Kcnab1, Voltage-gated potassium channel subunit beta-1 in Rattus norvegicus

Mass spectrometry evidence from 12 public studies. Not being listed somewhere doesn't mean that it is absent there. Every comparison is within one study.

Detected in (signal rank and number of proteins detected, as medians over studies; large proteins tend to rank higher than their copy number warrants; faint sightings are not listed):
cerebral cortex — #750 of 3900 (1 study)
spinal cord — #1800 of 4600 (2 studies, 1600 to 1900)
lateral septum — #1800 of 3800 (1 study)
brain — #2800 of 5700 (2 studies, 2000 to 3700)
hippocampus — #3500 of 6800 (4 studies, 3100 to 3800)
frontal cortex — #3300 of 5800 (2 studies, 2600 to 4000)